== Protein content of human SK-MEL-1 melanoma cells [1-145 of 8142] ==

SK-MEL-1 is a human melanoma cell line, classed by its supplier as derived from a primary tumour. Cells were grown in RPMI medium with fetal bovine serum, harvested near confluence and lysed whole in urea for label-free data-independent acquisition mass spectrometry.

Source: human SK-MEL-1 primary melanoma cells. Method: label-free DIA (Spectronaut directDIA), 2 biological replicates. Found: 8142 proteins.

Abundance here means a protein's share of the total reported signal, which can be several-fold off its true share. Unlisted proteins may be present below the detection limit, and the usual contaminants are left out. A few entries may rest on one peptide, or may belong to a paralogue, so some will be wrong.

{"Rank": 1, "Gene name": "H2BC12/H2BC12L/H2BC5/…", "Description": "Histone H2B type 1-K", "Amount (ppm)": 16000}
{"Rank": 2, "Gene name": "H2AC20/H2AC18", "Description": "Histone H2A type 2-C", "Amount (ppm)": 15000}
{"Rank": 3, "Gene name": "ACTG1", "Description": "Actin, cytoplasmic 2", "Amount (ppm)": 15000}
{"Rank": 4, "Gene name": "GAPDH", "Description": "Glyceraldehyde-3-phosphate dehydrogenase", "Amount (ppm)": 12000}
{"Rank": 5, "Gene name": "TUBA1B", "Description": "Tubulin alpha-1B chain", "Amount (ppm)": 9800}
{"Rank": 6, "Gene name": "TUBB4B", "Description": "Tubulin beta-4B chain", "Amount (ppm)": 8200}
{"Rank": 7, "Gene name": "CTSB", "Description": "Cathepsin B", "Amount (ppm)": 7500}
{"Rank": 8, "Gene name": "EEF1A1", "Description": "Elongation factor 1-alpha 1", "Amount (ppm)": 7400}
{"Rank": 9, "Gene name": "RAN", "Description": "GTP-binding nuclear protein Ran", "Amount (ppm)": 7200}
{"Rank": 10, "Gene name": "HSP90AB1", "Description": "Heat shock protein HSP 90-beta", "Amount (ppm)": 7200}
{"Rank": 11, "Gene name": "VIM", "Description": "Vimentin", "Amount (ppm)": 6700}
{"Rank": 12, "Gene name": "PPIA", "Description": "Peptidyl-prolyl cis-trans isomerase A", "Amount (ppm)": 6700}
{"Rank": 13, "Gene name": "PKM", "Description": "Pyruvate kinase PKM", "Amount (ppm)": 6500}
{"Rank": 14, "Gene name": "CTSD", "Description": "Cathepsin D", "Amount (ppm)": 6000}
{"Rank": 15, "Gene name": "ALDOA", "Description": "Fructose-bisphosphate aldolase A", "Amount (ppm)": 5800}
{"Rank": 16, "Gene name": "ENO1", "Description": "Alpha-enolase", "Amount (ppm)": 5600}
{"Rank": 17, "Gene name": "CFL1", "Description": "Cofilin-1", "Amount (ppm)": 5200}
{"Rank": 18, "Gene name": "HSPA8", "Description": "Heat shock cognate 71 kDa protein", "Amount (ppm)": 5000}
{"Rank": 19, "Gene name": "LDHB", "Description": "L-lactate dehydrogenase B chain", "Amount (ppm)": 4500}
{"Rank": 20, "Gene name": "HNRNPA2B1", "Description": "Heterogeneous nuclear ribonucleoproteins A2/B1", "Amount (ppm)": 4500}
{"Rank": 21, "Gene name": "ATP5F1A", "Description": "ATP synthase F(1) complex subunit alpha, mitochondrial", "Amount (ppm)": 4300}
{"Rank": 22, "Gene name": "NME2", "Description": "Nucleoside diphosphate kinase B", "Amount (ppm)": 4100}
{"Rank": 23, "Gene name": "TUBB", "Description": "Tubulin beta chain", "Amount (ppm)": 3700}
{"Rank": 24, "Gene name": "PFN1", "Description": "Profilin-1", "Amount (ppm)": 3600}
{"Rank": 25, "Gene name": "YWHAB", "Description": "14-3-3 protein beta/alpha", "Amount (ppm)": 3500}
{"Rank": 26, "Gene name": "LDHA", "Description": "L-lactate dehydrogenase A chain", "Amount (ppm)": 3400}
{"Rank": 27, "Gene name": "HSPE1", "Description": "10 kDa heat shock protein, mitochondrial", "Amount (ppm)": 3400}
{"Rank": 28, "Gene name": "NPM1", "Description": "Nucleophosmin", "Amount (ppm)": 3400}
{"Rank": 29, "Gene name": "PGK1", "Description": "Phosphoglycerate kinase 1", "Amount (ppm)": 3300}
{"Rank": 30, "Gene name": "SLC25A5", "Description": "ADP/ATP translocase 2", "Amount (ppm)": 3000}
{"Rank": 31, "Gene name": "TPI1", "Description": "Triosephosphate isomerase", "Amount (ppm)": 2800}
{"Rank": 32, "Gene name": "YWHAZ", "Description": "14-3-3 protein zeta/delta", "Amount (ppm)": 2800}
{"Rank": 33, "Gene name": "ARHGDIA", "Description": "Rho GDP-dissociation inhibitor 1", "Amount (ppm)": 2800}
{"Rank": 34, "Gene name": "VAT1", "Description": "Synaptic vesicle membrane protein VAT-1 homolog", "Amount (ppm)": 2700}
{"Rank": 35, "Gene name": "HSPA9", "Description": "Stress-70 protein, mitochondrial", "Amount (ppm)": 2700}
{"Rank": 36, "Gene name": "LGALS3", "Description": "Galectin-3", "Amount (ppm)": 2600}
{"Rank": 37, "Gene name": "CLIC1", "Description": "Chloride intracellular channel protein 1", "Amount (ppm)": 2600}
{"Rank": 38, "Gene name": "MIF", "Description": "Macrophage migration inhibitory factor", "Amount (ppm)": 2500}
{"Rank": 39, "Gene name": "ATP5F1B", "Description": "ATP synthase F(1) complex subunit beta, mitochondrial", "Amount (ppm)": 2500}
{"Rank": 40, "Gene name": "MDH2", "Description": "Malate dehydrogenase, mitochondrial", "Amount (ppm)": 2500}
{"Rank": 41, "Gene name": "HSPA1A/HSPA1B", "Description": "Heat shock 70 kDa protein 1A", "Amount (ppm)": 2500}
{"Rank": 42, "Gene name": "ACTN1", "Description": "Alpha-actinin-1", "Amount (ppm)": 2500}
{"Rank": 43, "Gene name": "HSPD1", "Description": "60 kDa heat shock protein, mitochondrial", "Amount (ppm)": 2400}
{"Rank": 44, "Gene name": "PRDX1", "Description": "Peroxiredoxin-1", "Amount (ppm)": 2400}
{"Rank": 45, "Gene name": "RPS27A", "Description": "Ubiquitin-ribosomal protein eS31 fusion protein", "Amount (ppm)": 2300}
{"Rank": 46, "Gene name": "TUBB2A", "Description": "Tubulin beta-2A chain", "Amount (ppm)": 2200}
{"Rank": 47, "Gene name": "HNRNPK", "Description": "Heterogeneous nuclear ribonucleoprotein K", "Amount (ppm)": 2200}
{"Rank": 48, "Gene name": "GSN", "Description": "Gelsolin", "Amount (ppm)": 2200}
{"Rank": 49, "Gene name": "RDX", "Description": "Radixin", "Amount (ppm)": 2100}
{"Rank": 50, "Gene name": "MDH1", "Description": "Malate dehydrogenase, cytoplasmic", "Amount (ppm)": 2100}
{"Rank": 51, "Gene name": "POTEF", "Description": "POTE ankyrin domain family member F", "Amount (ppm)": 2100}
{"Rank": 52, "Gene name": "GSTO1", "Description": "Glutathione S-transferase omega-1", "Amount (ppm)": 2100}
{"Rank": 53, "Gene name": "H1-3", "Description": "Histone H1.3", "Amount (ppm)": 2100}
{"Rank": 54, "Gene name": "ALDH1A3", "Description": "Retinaldehyde dehydrogenase 3", "Amount (ppm)": 2100}
{"Rank": 55, "Gene name": "PEBP1", "Description": "Phosphatidylethanolamine-binding protein 1", "Amount (ppm)": 2000}
{"Rank": 56, "Gene name": "FKBP4", "Description": "Peptidyl-prolyl cis-trans isomerase FKBP4", "Amount (ppm)": 2000}
{"Rank": 57, "Gene name": "ACTB", "Description": "Actin, cytoplasmic 1", "Amount (ppm)": 2000}
{"Rank": 58, "Gene name": "CAPS", "Description": "Calcyphosin", "Amount (ppm)": 1900}
{"Rank": 59, "Gene name": "NCL", "Description": "Nucleolin", "Amount (ppm)": 1900}
{"Rank": 60, "Gene name": "ANXA5", "Description": "Annexin A5", "Amount (ppm)": 1900}
{"Rank": 61, "Gene name": "GSTP1", "Description": "Glutathione S-transferase P", "Amount (ppm)": 1800}
{"Rank": 62, "Gene name": "YWHAE", "Description": "14-3-3 protein epsilon", "Amount (ppm)": 1800}
{"Rank": 63, "Gene name": "AHCY", "Description": "Adenosylhomocysteinase", "Amount (ppm)": 1800}
{"Rank": 64, "Gene name": "SLC1A5", "Description": "Neutral amino acid transporter B(0)", "Amount (ppm)": 1800}
{"Rank": 65, "Gene name": "WDR1", "Description": "WD repeat-containing protein 1", "Amount (ppm)": 1700}
{"Rank": 66, "Gene name": "PARK7", "Description": "Parkinson disease protein 7", "Amount (ppm)": 1700}
{"Rank": 67, "Gene name": "CALM1/CALM2/CALM3", "Description": "Calmodulin-1", "Amount (ppm)": 1700}
{"Rank": 68, "Gene name": "PGAM1", "Description": "Phosphoglycerate mutase 1", "Amount (ppm)": 1600}
{"Rank": 69, "Gene name": "PRDX5", "Description": "Peroxiredoxin-5, mitochondrial", "Amount (ppm)": 1600}
{"Rank": 70, "Gene name": "HNRNPC", "Description": "Heterogeneous nuclear ribonucleoproteins C1/C2", "Amount (ppm)": 1600}
{"Rank": 71, "Gene name": "RPLP2", "Description": "Large ribosomal subunit protein P2", "Amount (ppm)": 1600}
{"Rank": 72, "Gene name": "EEF2", "Description": "Elongation factor 2", "Amount (ppm)": 1600}
{"Rank": 73, "Gene name": "PTMA", "Description": "Prothymosin alpha", "Amount (ppm)": 1600}
{"Rank": 74, "Gene name": "TFRC", "Description": "Transferrin receptor protein 1", "Amount (ppm)": 1500}
{"Rank": 75, "Gene name": "EEF1G", "Description": "Elongation factor 1-gamma", "Amount (ppm)": 1500}
{"Rank": 76, "Gene name": "RPLP1", "Description": "Large ribosomal subunit protein P1", "Amount (ppm)": 1500}
{"Rank": 77, "Gene name": "NAP1L1", "Description": "Nucleosome assembly protein 1-like 1", "Amount (ppm)": 1500}
{"Rank": 78, "Gene name": "RPL4", "Description": "Large ribosomal subunit protein uL4", "Amount (ppm)": 1500}
{"Rank": 79, "Gene name": "GFPT2", "Description": "Glutamine--fructose-6-phosphate aminotransferase [isomerizing] 2", "Amount (ppm)": 1400}
{"Rank": 80, "Gene name": "ENO2", "Description": "Gamma-enolase", "Amount (ppm)": 1400}
{"Rank": 81, "Gene name": "TKT", "Description": "Transketolase", "Amount (ppm)": 1400}
{"Rank": 82, "Gene name": "CS", "Description": "Citrate synthase, mitochondrial", "Amount (ppm)": 1400}
{"Rank": 83, "Gene name": "HNRNPU", "Description": "Heterogeneous nuclear ribonucleoprotein U", "Amount (ppm)": 1400}
{"Rank": 84, "Gene name": "EIF4A1", "Description": "Eukaryotic initiation factor 4A-I", "Amount (ppm)": 1400}
{"Rank": 85, "Gene name": "PRDX2", "Description": "Peroxiredoxin-2", "Amount (ppm)": 1400}
{"Rank": 86, "Gene name": "LGALS1", "Description": "Galectin-1", "Amount (ppm)": 1400}
{"Rank": 87, "Gene name": "GPI", "Description": "Glucose-6-phosphate isomerase", "Amount (ppm)": 1400}
{"Rank": 88, "Gene name": "NME1", "Description": "Nucleoside diphosphate kinase A", "Amount (ppm)": 1300}
{"Rank": 89, "Gene name": "PCBP2", "Description": "Poly(rC)-binding protein 2", "Amount (ppm)": 1300}
{"Rank": 90, "Gene name": "STIP1", "Description": "Stress-induced-phosphoprotein 1", "Amount (ppm)": 1300}
{"Rank": 91, "Gene name": "PDIA3", "Description": "Protein disulfide-isomerase A3", "Amount (ppm)": 1300}
{"Rank": 92, "Gene name": "UBE2K", "Description": "Ubiquitin-conjugating enzyme E2 K", "Amount (ppm)": 1300}
{"Rank": 93, "Gene name": "GOT2", "Description": "Aspartate aminotransferase, mitochondrial", "Amount (ppm)": 1300}
{"Rank": 94, "Gene name": "ACTN4", "Description": "Alpha-actinin-4", "Amount (ppm)": 1300}
{"Rank": 95, "Gene name": "FASN", "Description": "Fatty acid synthase", "Amount (ppm)": 1300}
{"Rank": 96, "Gene name": "CALU", "Description": "Calumenin", "Amount (ppm)": 1300}
{"Rank": 97, "Gene name": "KPNB1", "Description": "Importin subunit beta-1", "Amount (ppm)": 1300}
{"Rank": 98, "Gene name": "HSPB1", "Description": "Heat shock protein beta-1", "Amount (ppm)": 1200}
{"Rank": 99, "Gene name": "HNRNPH1", "Description": "Heterogeneous nuclear ribonucleoprotein H", "Amount (ppm)": 1200}
{"Rank": 100, "Gene name": "VDAC1", "Description": "Non-selective voltage-gated ion channel VDAC1", "Amount (ppm)": 1200}
{"Rank": 101, "Gene name": "BLVRA", "Description": "Biliverdin reductase A", "Amount (ppm)": 1200}
{"Rank": 102, "Gene name": "APRT", "Description": "Adenine phosphoribosyltransferase", "Amount (ppm)": 1200}
{"Rank": 103, "Gene name": "LAP3", "Description": "Cytosol aminopeptidase", "Amount (ppm)": 1200}
{"Rank": 104, "Gene name": "H4C1", "Description": "Histone H4", "Amount (ppm)": 1200}
{"Rank": 105, "Gene name": "SLC3A2", "Description": "Amino acid transporter heavy chain SLC3A2", "Amount (ppm)": 1200}
{"Rank": 106, "Gene name": "QDPR", "Description": "Dihydropteridine reductase", "Amount (ppm)": 1200}
{"Rank": 107, "Gene name": "NONO", "Description": "Non-POU domain-containing octamer-binding protein", "Amount (ppm)": 1200}
{"Rank": 108, "Gene name": "PCBP1", "Description": "Poly(rC)-binding protein 1", "Amount (ppm)": 1200}
{"Rank": 109, "Gene name": "HNRNPA1", "Description": "Heterogeneous nuclear ribonucleoprotein A1", "Amount (ppm)": 1200}
{"Rank": 110, "Gene name": "CANX", "Description": "Calnexin", "Amount (ppm)": 1200}
{"Rank": 111, "Gene name": "PHB1", "Description": "Prohibitin 1", "Amount (ppm)": 1200}
{"Rank": 112, "Gene name": "STMN1", "Description": "Stathmin", "Amount (ppm)": 1100}
{"Rank": 113, "Gene name": "TXN", "Description": "Thioredoxin", "Amount (ppm)": 1100}
{"Rank": 114, "Gene name": "ST13", "Description": "Hsc70-interacting protein", "Amount (ppm)": 1100}
{"Rank": 115, "Gene name": "ACO2", "Description": "Aconitate hydratase, mitochondrial", "Amount (ppm)": 1100}
{"Rank": 116, "Gene name": "VDAC2", "Description": "Non-selective voltage-gated ion channel VDAC2", "Amount (ppm)": 1100}
{"Rank": 117, "Gene name": "HSP90AB3P", "Description": "Putative heat shock protein HSP 90-beta-3", "Amount (ppm)": 1100}
{"Rank": 118, "Gene name": "RPS25", "Description": "Small ribosomal subunit protein eS25", "Amount (ppm)": 1100}
{"Rank": 119, "Gene name": "SRSF2", "Description": "Serine/arginine-rich splicing factor 2", "Amount (ppm)": 1100}
{"Rank": 120, "Gene name": "SFPQ", "Description": "Splicing factor, proline- and glutamine-rich", "Amount (ppm)": 1100}
{"Rank": 121, "Gene name": "HSP90B1", "Description": "Endoplasmin", "Amount (ppm)": 1100}
{"Rank": 122, "Gene name": "DDX17", "Description": "Probable ATP-dependent RNA helicase DDX17", "Amount (ppm)": 1100}
{"Rank": 123, "Gene name": "HNRNPD", "Description": "Heterogeneous nuclear ribonucleoprotein D0", "Amount (ppm)": 1100}
{"Rank": 124, "Gene name": "S100A11", "Description": "Protein S100-A11", "Amount (ppm)": 1100}
{"Rank": 125, "Gene name": "ATOX1", "Description": "Copper transport protein ATOX1", "Amount (ppm)": 1000}
{"Rank": 126, "Gene name": "RPL31", "Description": "Large ribosomal subunit protein eL31", "Amount (ppm)": 1000}
{"Rank": 127, "Gene name": "RPL30", "Description": "Large ribosomal subunit protein eL30", "Amount (ppm)": 1000}
{"Rank": 128, "Gene name": "RPL19", "Description": "Large ribosomal subunit protein eL19", "Amount (ppm)": 1000}
{"Rank": 129, "Gene name": "SRSF1", "Description": "Serine/arginine-rich splicing factor 1", "Amount (ppm)": 1000}
{"Rank": 130, "Gene name": "PSAP", "Description": "Prosaposin", "Amount (ppm)": 1000}
{"Rank": 131, "Gene name": "SOD1", "Description": "Superoxide dismutase [Cu-Zn]", "Amount (ppm)": 1000}
{"Rank": 132, "Gene name": "ANXA2", "Description": "Annexin A2", "Amount (ppm)": 1000}
{"Rank": 133, "Gene name": "CALR", "Description": "Calreticulin", "Amount (ppm)": 1000}
{"Rank": 134, "Gene name": "RPL23A", "Description": "Large ribosomal subunit protein uL23", "Amount (ppm)": 1000}
{"Rank": 135, "Gene name": "HNRNPM", "Description": "Heterogeneous nuclear ribonucleoprotein M", "Amount (ppm)": 1000}
{"Rank": 136, "Gene name": "AKR1B1", "Description": "Aldo-keto reductase family 1 member B1", "Amount (ppm)": 1000}
{"Rank": 137, "Gene name": "RPL8", "Description": "Large ribosomal subunit protein uL2", "Amount (ppm)": 1000}
{"Rank": 138, "Gene name": "PHB2", "Description": "Prohibitin-2", "Amount (ppm)": 1000}
{"Rank": 139, "Gene name": "SRSF9", "Description": "Serine/arginine-rich splicing factor 9", "Amount (ppm)": 1000}
{"Rank": 140, "Gene name": "RPS10", "Description": "Small ribosomal subunit protein eS10", "Amount (ppm)": 1000}
{"Rank": 141, "Gene name": "CLTC", "Description": "Clathrin heavy chain 1", "Amount (ppm)": 1000}
{"Rank": 142, "Gene name": "EIF3H", "Description": "Eukaryotic translation initiation factor 3 subunit H", "Amount (ppm)": 1000}
{"Rank": 143, "Gene name": "SLC25A4", "Description": "ADP/ATP translocase 1", "Amount (ppm)": 1000}
{"Rank": 144, "Gene name": "PDIA6", "Description": "Protein disulfide-isomerase A6", "Amount (ppm)": 990}
{"Rank": 145, "Gene name": "EIF4G3", "Description": "Eukaryotic translation initiation factor 4 gamma 3", "Amount (ppm)": 990}

Besides the usual histones, actin, tubulins and glycolytic enzymes, the lysosomal proteases cathepsin B and cathepsin D rank unusually high in this line. The nuclear transport GTPase Ran is also among the most abundant proteins.